Small molecules identified in raw chicken thigh meat (Gallus gallus)

Raw boneless chicken thigh was extracted with ethanol and analysed by reversed-phase LC-MS/MS in positive ion mode. Compounds were named by matching fragment spectra against reference libraries.

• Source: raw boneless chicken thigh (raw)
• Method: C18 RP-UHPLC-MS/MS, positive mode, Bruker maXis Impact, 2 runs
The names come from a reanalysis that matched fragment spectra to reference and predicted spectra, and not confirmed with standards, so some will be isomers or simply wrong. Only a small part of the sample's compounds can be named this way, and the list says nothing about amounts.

metabolite	runs_found_in
Anserine	2/2
Carnosine	2/2
Tryptophan	2/2
Tyrosine	2/2
Histidine	1/2
Phenylalanine	1/2
Riboflavin	1/2

Carnosine and anserine, histidine dipeptides that are characteristic of poultry and other vertebrate muscle, were matched along with free histidine and aromatic amino acids.